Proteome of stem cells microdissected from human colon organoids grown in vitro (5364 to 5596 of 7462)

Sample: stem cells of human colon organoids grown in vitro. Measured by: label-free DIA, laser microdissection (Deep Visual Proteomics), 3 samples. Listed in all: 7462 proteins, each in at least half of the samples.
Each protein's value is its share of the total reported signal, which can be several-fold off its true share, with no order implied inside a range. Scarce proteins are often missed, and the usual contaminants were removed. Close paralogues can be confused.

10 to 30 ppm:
AAK1; AAR2; ACTR3B; ADISSP; AGAP1; AKT2; ANAPC4; ANKLE2; ANKRD12; ANXA9; APBB2; APTX; ARHGAP21; ARID2; ARMC8; ATP6V0A2; ATP8A1; ATRN.
B4GALT5; BBLN; BCAS1; BRD1; BRD7; C1orf50; CAPN15; CCZ1B/CCZ1; CD276; CDC37L1; CDK5RAP1; CDS1; CFTR; CHCHD1; CHGB; CHKA; COQ6; COQ8B.
CPE; CRACR2A; CSRP2; CTNNBIP1; CYP2J2; DAB2; DAXX; DCAF11; DCAF5; DDX11; DDX19B; DHRS11; DICER1; DMAC2; DNAJC16; DPP7; EBAG9; EDEM3.
EPM2AIP1; ERBB3; ERLEC1; ESPN; ETS2; EVI5L; EYA3; EZH2; F8A1; FA2H; FBXL18; FGGY; FHOD1; FPGS; GCFC2; GDPD3; GGA3; GINS1.
GINS3; GMNN; GNS; GON7; HAL; HCK; HMGCR; IGF1R; IQGAP3; IRF2BPL; ITFG1; JAG1; KATNB1; KIAA1143; KLF3; KLK12; KNTC1; LAMA3.
LAMB2; LAMTOR2; LDAH; LETMD1; LPGAT1; LRCH4; LRP4; LRRC57; LTN1; MACC1; MAEA; MALT1; MAML2; MAP1LC3B; MAP3K4; MAPK8; MCM3AP; MECOM.
MECP2; MED10; MED15; MED20; MEF2D; MGAM2; MGAT1; MGAT3; MMAA; MPP1; MPZL2; MTARC1; MTFMT; MTFP1; NAA16; NCOA6; NDC80; NDUFAF5.
NEB; NES; NFRKB; NGLY1; NLRX1; NOSTRIN; NOTCH1; NR2C2; NSMCE4A; NUB1; OMA1; PAFAH2; PARP9; PDCD2L; PDE4DIP; PLEKHF2; PLTP; PLXNA1.
PLXNA2; PLXNB1; POLR3D; POU2F1; PPARG; PPCDC; PRKRIP1; PRPF18; PRR15L; PTGIS; PTPN3; RAB11FIP3; RAB23; RAB33B; RAP1GAP; RAP1GAP2; RAP2C; RAPH1.
RASSF7; RHOBTB3; RMND1; RPAIN; RRAGA; SEC22A; SELENON; SERPINA12; SETD1B; SFT2D3; SH3PXD2A; SIKE1; SLC17A5; SLC19A1; SLC20A1; SLC25A15; SLC25A29; SLC39A10.
SLC7A1; SMIM22; SNX29; SOWAHB; SP1; SPNS1; SPPL2B; SRA1; SRXN1; STK16; STX17; TAF6; TARBP2; TBCEL; TBL1X; TCAF1; TDRD7; TGFBRAP1.
TIMM23; TMCC1; TMEM126B; TMEM167A; TMEM263; TMEM59; TNC; TNS3; TOR1A; TPCN1; TRAF3IP2; TRIM36; TRIT1; TSPYL1; TTF2; UCKL1; UEVLD; UHRF2.
USP28; VPS37B; VPS8; WDR6; WIPI2; WRAP73; YTHDF1; YY2; ZBTB7B; ZMIZ1; ZNF219; ZNF281; ZNF384; ZNF706; ZNF830; ZNRF2; ZWINT.